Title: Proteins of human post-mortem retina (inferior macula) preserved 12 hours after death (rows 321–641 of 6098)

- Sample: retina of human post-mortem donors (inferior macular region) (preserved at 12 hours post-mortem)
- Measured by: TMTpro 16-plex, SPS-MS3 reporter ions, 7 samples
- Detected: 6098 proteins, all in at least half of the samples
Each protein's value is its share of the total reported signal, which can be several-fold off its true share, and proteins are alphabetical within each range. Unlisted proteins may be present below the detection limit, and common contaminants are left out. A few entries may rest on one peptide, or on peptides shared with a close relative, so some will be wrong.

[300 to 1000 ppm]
- Palmitoyl-protein thioesterase ABHD10, mitochondrial (ABHD10)
- Acetyl-CoA acetyltransferase, mitochondrial (ACAT1)
- Cytoplasmic aconitate hydratase (ACO1)
- Fatty acid CoA ligase Acsl3 (ACSL3)
- Long-chain-fatty-acid--CoA ligase 6 (ACSL6)
- Actin, alpha cardiac muscle 1 (ACTC1)
- Actin-related protein 2 (ACTR2)
- Double-stranded RNA-specific adenosine deaminase (ADAR)
- Alpha-adducin (ADD1)
- Beta-adducin (ADD2)
- Adenylate kinase 2, mitochondrial (AK2)
- Aldo-keto reductase family 1 member A1 (AKR1A1)
- Aldo-keto reductase family 1 member B1 (AKR1B1)
- Aflatoxin B1 aldehyde reductase member 2 (AKR7A2)
- Aldehyde dehydrogenase family 3 member A2 (ALDH3A2)
- Succinate-semialdehyde dehydrogenase, mitochondrial (ALDH5A1)
- Amphiphysin (AMPH)
- Acidic leucine-rich nuclear phosphoprotein 32 family member E (ANP32E)
- Annexin A2 (ANXA2)
- AP-1 complex subunit beta-1 (AP1B1)
- AP-2 complex subunit alpha-1 (AP2A1)
- AP-2 complex subunit alpha-2 (AP2A2)
- AP-3 complex subunit beta-2 (AP3B2)
- AP-3 complex subunit delta-1 (AP3D1)
- Apoptosis inhibitor 5 (API5)
- Rho GDP-dissociation inhibitor 1 (ARHGDIA)
- ADP-ribosylation factor-like protein 3 (ARL3)
- Aspartyl/asparaginyl beta-hydroxylase (ASPH)
- Sodium/potassium-transporting ATPase subunit beta-1 (ATP1B1)
- Sodium/potassium-transporting ATPase subunit beta-2 (ATP1B2)
- Sarcoplasmic/endoplasmic reticulum calcium ATPase 2 (ATP2A2)
- ATP synthase F(1) complex subunit gamma, mitochondrial (ATP5F1C)
- V-type proton ATPase 116 kDa subunit a 1 (ATP6V0A1)
- V-type proton ATPase subunit E 1 (ATP6V1E1)
- V-type proton ATPase subunit F (ATP6V1F)
- Complement C3 (C3)
- Carbonic anhydrase 14 (CA14)
- Cell adhesion molecule 2 (CADM2)
- Calretinin (CALB2)
- Calmodulin-1 (CALM1)
- Calcium/calmodulin-dependent protein kinase type II subunit delta (CAMK2D)
- F-actin-capping protein subunit beta (CAPZB)
- Carbonyl reductase [NADPH] 1 (CBR1)
- Chromobox protein homolog 3 (CBX3)
- Cell cycle and apoptosis regulator protein 2 (CCAR2)
- CDGSH iron-sulfur domain-containing protein 1 (CISD1)
- Cytoskeleton-associated protein 5 (CKAP5)
- N-acylneuraminate cytidylyltransferase (CMAS)
- Cyclic nucleotide-gated channel beta-1 (CNGB1)
- 2',3'-cyclic-nucleotide 3'-phosphodiesterase (CNP)
- Contactin-1 (CNTN1)
- Coatomer subunit alpha (COPA)
- Coatomer subunit beta (COPB1)
- Coatomer subunit beta' (COPB2)
- COP9 signalosome complex subunit 6 (COPS6)
- Coronin-2B (CORO2B)
- Coactosin-like protein (COTL1)
- Exportin-2 (CSE1L)
- Cystatin-B (CSTB)
- Catenin alpha-2 (CTNNA2)
- Cullin-3 (CUL3)
- NADH-cytochrome b5 reductase 1 (CYB5R1)
- NADH-cytochrome b5 reductase 3 (CYB5R3)
- Dynactin subunit 1 (DCTN1)
- Dynactin subunit 2 (DCTN2)
- Putative hydrolase DDAH2 (DDAH2)
- Probable ATP-dependent RNA helicase DDX17 (DDX17)
- Probable ATP-dependent RNA helicase DDX5 (DDX5)
- Probable ATP-dependent RNA helicase DDX6 (DDX6)
- Protein DEK (DEK)
- ATP-dependent RNA helicase DHX15 (DHX15)
- Dihydrolipoyllysine-residue acetyltransferase component of pyruvate dehydrogenase complex, mitochondrial (DLAT)
- Dihydrolipoyllysine-residue succinyltransferase component of 2-oxoglutarate dehydrogenase complex, mitochondrial (DLST)
- DmX-like protein 2 (DMXL2)
- DnaJ homolog subfamily A member 2 (DNAJA2)
- DnaJ homolog subfamily C member 9 (DNAJC9)
- Dynamin-1-like protein (DNM1L)
- Enoyl-CoA delta isomerase 1, mitochondrial (ECI1)
- Elongation factor 1-alpha 2 (EEF1A2)
- 116 kDa U5 small nuclear ribonucleoprotein component (EFTUD2)
- Eukaryotic initiation factor 4A-III (EIF4A3)
- Eukaryotic translation initiation factor 5A-1 (EIF5A)
- Echinoderm microtubule-associated protein-like 2 (EML2)
- Protein 4.1 (EPB41)
- Band 4.1-like protein 1 (EPB41L1)
- Bifunctional epoxide hydrolase 2 (EPHX2)
- Enhancer of rudimentary homolog (ERH)
- Endoplasmic reticulum resident protein 29 (ERP29)
- Electron transfer flavoprotein subunit beta (ETFB)
- Soluble lamin-associated protein of 75 kDa (FAM169A)
- Phenylalanine--tRNA ligase beta subunit (FARSB)
- Fatty acid synthase (FASN)
- Fibrinogen gamma chain (FGG)
- Four and a half LIM domains protein 1 (FHL1)
- Far upstream element-binding protein 1 (FUBP1)
- RNA-binding protein FUS (FUS)
- Glucose-6-phosphate 1-dehydrogenase (G6PD)
- Glycine--tRNA ligase (GARS1)
- Putative glutamine amidotransferase-like class 1 domain-containing protein 3B, mitochondrial (GATD3B)
- Ganglioside-induced differentiation-associated protein 1 (GDAP1)
- Rab GDP dissociation inhibitor beta (GDI2)
- Glutaminase kidney isoform, mitochondrial (GLS)
- Guanine nucleotide-binding protein G(I)/G(S)/G(T) subunit beta-3 (GNB3)
- Neuronal membrane glycoprotein M6-a (GPM6A)
- Neuronal membrane glycoprotein M6-b (GPM6B)
- Phospholipid hydroperoxide glutathione peroxidase GPX4 (GPX4)
- Glyoxylate reductase/hydroxypyruvate reductase (GRHPR)
- Rhodopsin kinase GRK1 (GRK1)
- Glutathione reductase, mitochondrial (GSR)
- Glutathione synthetase (GSS)
- Glutathione S-transferase Mu 2 (GSTM2)
- Glutathione S-transferase omega-1 (GSTO1)
- General transcription factor II-I (GTF2I)
- Glycogenin-1 (GYG1)
- Histone H1.10 (H1-10)
- Histone H2A.Z (H2AZ1)
- Histone H2B type 1-A (H2BC1)
- Histone H3-7 (H3-7)
- Trifunctional enzyme subunit beta, mitochondrial (HADHB)
- Hemoglobin subunit delta (HBD)
- Hepatoma-derived growth factor (HDGF)
- 3-hydroxyisobutyryl-CoA hydrolase, mitochondrial (HIBCH)
- Hexokinase-2 (HK2)
- Non-histone chromosomal protein HMG-17 (HMGN2)
- Heterogeneous nuclear ribonucleoprotein A3 (HNRNPA3)
- Heterogeneous nuclear ribonucleoproteins C1/C2 (HNRNPC)
- Heterogeneous nuclear ribonucleoprotein D0 (HNRNPD)
- Heterogeneous nuclear ribonucleoprotein D-like (HNRNPDL)
- Haptoglobin (HP)
- Hypoxanthine-guanine phosphoribosyltransferase (HPRT1)
- Very-long-chain 3-oxoacyl-CoA reductase (HSD17B12)
- Heat shock protein HSP 90-beta (HSP90AB1)
- 10 kDa heat shock protein, mitochondrial (HSPE1)
- Basement membrane-specific heparan sulfate proteoglycan core protein (HSPG2)
- E3 ubiquitin-protein ligase HUWE1 (HUWE1)
- Isoleucine--tRNA ligase, cytoplasmic (IARS1)
- Isoleucine--tRNA ligase, mitochondrial (IARS2)
- Isocitrate dehydrogenase [NAD] subunit alpha, mitochondrial (IDH3A)
- Isocitrate dehydrogenase [NAD] subunit beta, mitochondrial (IDH3B)
- Immunoglobulin kappa constant (IGKC)
- 2-hydroxyacyl-CoA lyase 2 (ILVBL)
- Inosine-5'-monophosphate dehydrogenase 1 (IMPDH1)
- Importin-5 (IPO5)
- Lysine--tRNA ligase (KARS1)
- Far upstream element-binding protein 2 (KHSRP)
- Kinesin-like protein KIF21A (KIF21A)
- Laminin subunit beta-2 (LAMB2)
- Prelamin-A/C (LMNA)
- Prolow-density lipoprotein receptor-related protein 1 (LRP1)
- Leucine-rich repeat-containing protein 47 (LRRC47)
- Leucine-rich repeat-containing protein 57 (LRRC57)
- Limbic system-associated membrane protein (LSAMP)
- Amine oxidase [flavin-containing] A (MAOA)
- Mitogen-activated protein kinase 1 (MAPK1)
- Mitogen-activated protein kinase 3 (MAPK3)
- Microtubule-associated protein tau (MAPT)
- Methionine--tRNA ligase, cytoplasmic (MARS1)
- Protein MGARP (MGARP)
- RNA-binding protein Musashi homolog 1 (MSI1)
- RNA-binding protein Musashi homolog 2 (MSI2)
- Myosin-14 (MYH14)
- Nucleosome assembly protein 1-like 4 (NAP1L4)
- Alpha-soluble NSF attachment protein (NAPA)
- Beta-soluble NSF attachment protein (NAPB)
- Asparagine--tRNA ligase, cytoplasmic (NARS1)
- Nck-associated protein 1 (NCKAP1)
- Protein NDRG1 (NDRG1)
- Protein NDRG2 (NDRG2)
- NADH dehydrogenase [ubiquinone] 1 alpha subcomplex subunit 10, mitochondrial (NDUFA10)
- NADH dehydrogenase [ubiquinone] 1 alpha subcomplex subunit 9, mitochondrial (NDUFA9)
- NADH dehydrogenase [ubiquinone] flavoprotein 1, mitochondrial (NDUFV1)
- NADH dehydrogenase [ubiquinone] flavoprotein 2, mitochondrial (NDUFV2)
- NIF3-like protein 1 (NIF3L1)
- Neuroplastin (NPTN)
- NSFL1 cofactor p47 (NSFL1C)
- Nuclear ubiquitous casein and cyclin-dependent kinase substrate 1 (NUCKS1)
- Nuclear migration protein nudC (NUDC)
- Nuclear mitotic apparatus protein 1 (NUMA1)
- Obg-like ATPase 1 (OLA1)
- Long-wave-sensitive opsin 1 (OPN1LW)
- Ubiquitin thioesterase OTUB1 (OTUB1)
- Succinyl-CoA:3-ketoacid coenzyme A transferase 1, mitochondrial (OXCT1)
- Oxidation resistance protein 1 (OXR1)
- Proliferation-associated protein 2G4 (PA2G4)
- Protein-arginine deiminase type-2 (PADI2)
- Platelet-activating factor acetylhydrolase IB subunit beta (PAFAH1B1)
- Poly(rC)-binding protein 1 (PCBP1)
- Poly(rC)-binding protein 2 (PCBP2)
- Prenylcysteine oxidase 1 (PCYOX1)
- Cone cGMP-specific 3',5'-cyclic phosphodiesterase subunit alpha' (PDE6C)
- Pyruvate dehydrogenase E1 component subunit beta, mitochondrial (PDHB)
- Protein disulfide-isomerase A4 (PDIA4)
- Prohibitin 1 (PHB1)
- Prohibitin-2 (PHB2)
- Phytanoyl-CoA hydroxylase-interacting protein-like (PHYHIPL)
- Peptidyl-prolyl cis-trans isomerase B (PPIB)
- Thioredoxin-dependent peroxide reductase, mitochondrial (PRDX3)
- Peroxiredoxin-5, mitochondrial (PRDX5)
- Prolyl endopeptidase (PREP)
- cAMP-dependent protein kinase type II-alpha regulatory subunit (PRKAR2A)
- cAMP-dependent protein kinase type II-beta regulatory subunit (PRKAR2B)
- Glucosidase 2 subunit beta (PRKCSH)
- Protein arginine N-methyltransferase 1 (PRMT1)
- PC4 and SFRS1-interacting protein (PSIP1)
- Proteasome subunit alpha type-1 (PSMA1)
- Proteasome subunit alpha type-3 (PSMA3)
- Proteasome subunit alpha type-4 (PSMA4)
- Proteasome subunit alpha type-5 (PSMA5)
- Proteasome subunit alpha type-6 (PSMA6)
- Proteasome subunit alpha type-7 (PSMA7)
- Proteasome subunit beta type-5 (PSMB5)
- 26S proteasome regulatory subunit 4 (PSMC1)
- 26S proteasome regulatory subunit 7 (PSMC2)
- 26S proteasome regulatory subunit 6A (PSMC3)
- 26S proteasome regulatory subunit 10B (PSMC6)
- 26S proteasome non-ATPase regulatory subunit 11 (PSMD11)
- 26S proteasome non-ATPase regulatory subunit 12 (PSMD12)
- 26S proteasome non-ATPase regulatory subunit 13 (PSMD13)
- 26S proteasome non-ATPase regulatory subunit 3 (PSMD3)
- 26S proteasome non-ATPase regulatory subunit 6 (PSMD6)
- Proteasome activator complex subunit 1 (PSME1)
- Paraspeckle component 1 (PSPC1)
- Prostaglandin reductase 1 (PTGR1)
- Transcriptional activator protein Pur-alpha (PURA)
- Ras-related protein Rab-14 (RAB14)
- Ras-related protein Rab-1A (RAB1A)
- Ras-related protein Rab-7a (RAB7A)
- Small ribosomal subunit protein RACK1 (RACK1)
- E3 SUMO-protein ligase RanBP2 (RANBP2)
- Arginine--tRNA ligase, cytoplasmic (RARS1)
- Reticulocalbin-1 (RCN1)
- RNA-binding protein RO60 (RO60)
- Large ribosomal subunit protein uL23 (RPL23A)
- Large ribosomal subunit protein uL3 (RPL3)
- Large ribosomal subunit protein uL4 (RPL4)
- Large ribosomal subunit protein uL18 (RPL5)
- Large ribosomal subunit protein eL8 (RPL7A)
- Large ribosomal subunit protein uL10 (RPLP0)
- Dolichyl-diphosphooligosaccharide--protein glycosyltransferase subunit 1 (RPN1)
- Dolichyl-diphosphooligosaccharide--protein glycosyltransferase subunit 2 (RPN2)
- Small ribosomal subunit protein uS15 (RPS13)
- Small ribosomal subunit protein uS9 (RPS16)
- Small ribosomal subunit protein uS5 (RPS2)
- Small ribosomal subunit protein uS3 (RPS3)
- Small ribosomal subunit protein eS1 (RPS3A)
- Small ribosomal subunit protein eS7 (RPS7)
- Small ribosomal subunit protein uS2 (RPSA)
- Retinoschisin (RS1)
- RNA transcription, translation and transport factor protein (RTRAF)
- RuvB-like 1 (RUVBL1)
- RuvB-like 2 (RUVBL2)
- SUMO-activating enzyme subunit 1 (SAE1)
- Succinate dehydrogenase [ubiquinone] flavoprotein subunit, mitochondrial (SDHA)
- SEC14-like protein 2 (SEC14L2)
- Vesicle-trafficking protein SEC22b (SEC22B)
- Methanethiol oxidase (SELENBP1)
- Septin-2 (SEPTIN2)
- Septin-5 (SEPTIN5)
- Alpha-1-antichymotrypsin (SERPINA3)
- Leukocyte elastase inhibitor (SERPINB1)
- Serpin B6 (SERPINB6)
- Protein SET (SET)
- Splicing factor 3B subunit 2 (SF3B2)
- Splicing factor 3B subunit 3 (SF3B3)
- Sideroflexin-3 (SFXN3)
- Excitatory amino acid transporter 1 (SLC1A3)
- Mitochondrial 2-oxoglutarate/malate carrier protein (SLC25A11)
- Electrogenic aspartate/glutamate antiporter SLC25A12, mitochondrial (SLC25A12)
- Electrogenic aspartate/glutamate antiporter SLC25A13, mitochondrial (SLC25A13)
- ADP/ATP translocase 2 (SLC25A5)
- Structural maintenance of chromosomes protein 1A (SMC1A)
- Structural maintenance of chromosomes protein 3 (SMC3)
- Synaptosomal-associated protein 25 (SNAP25)
- Clathrin coat assembly protein AP180 (SNAP91)
- Small nuclear ribonucleoprotein-associated proteins B and B' (SNRPB)
- Small nuclear ribonucleoprotein Sm D2 (SNRPD2)
- Signal recognition particle 9 kDa protein (SRP9)
- Serine/arginine-rich splicing factor 1 (SRSF1)
- Syntaxin-3 (STX3)
- Succinate--CoA ligase [ADP-forming] subunit beta, mitochondrial (SUCLA2)
- Succinate--CoA ligase [ADP/GDP-forming] subunit alpha, mitochondrial (SUCLG1)
- SURP and G-patch domain-containing protein 2 (SUGP2)
- Synapsin-1 (SYN1)
- Heterogeneous nuclear ribonucleoprotein Q (SYNCRIP)
- Nesprin-1 (SYNE1)
- Nesprin-2 (SYNE2)
- Synaptojanin-1 (SYNJ1)
- Synemin (SYNM)
- Synaptoporin (SYNPR)
- Synaptophysin (SYP)
- Transgelin-2 (TAGLN2)
- Transgelin-3 (TAGLN3)
- TAR DNA-binding protein 43 (TARDBP)
- Very-long-chain enoyl-CoA reductase (TECR)
- Talin-1 (TLN1)
- Talin-2 (TLN2)
- Transmembrane emp24 domain-containing protein 7 (TMED7)
- Nucleoprotein TPR (TPR)
- Translationally-controlled tumor protein (TPT1)
- Tubulin alpha-4A chain (TUBA4A)
- Tubulin beta-2B chain (TUBB2B)
- Tubulin beta-3 chain (TUBB3)
- Tubulin beta-4A chain (TUBB4A)
- SUMO-activating enzyme subunit 2 (UBA2)
- Ubiquitin-conjugating enzyme E2 L3 (UBE2L3)
- E3 UFM1-protein ligase 1 (UFL1)
- UDP-glucose:glycoprotein glucosyltransferase 1 (UGGT1)
- UTP--glucose-1-phosphate uridylyltransferase (UGP2)
- Cytochrome b-c1 complex subunit Rieske, mitochondrial (UQCRFS1)
- General vesicular transport factor p115 (USO1)
- Ubiquitin carboxyl-terminal hydrolase 7 (USP7)
- Valine--tRNA ligase (VARS1)
- Vinculin (VCL)
- Non-selective voltage-gated ion channel VDAC3 (VDAC3)
- Vacuolar protein sorting-associated protein 35 (VPS35)
- Xaa-Pro aminopeptidase 1 (XPNPEP1)
- Exportin-T (XPOT)
- Tyrosine--tRNA ligase, cytoplasmic (YARS1)
- 14-3-3 protein beta/alpha (YWHAB)
- 14-3-3 protein eta (YWHAH)
- 14-3-3 protein theta (YWHAQ)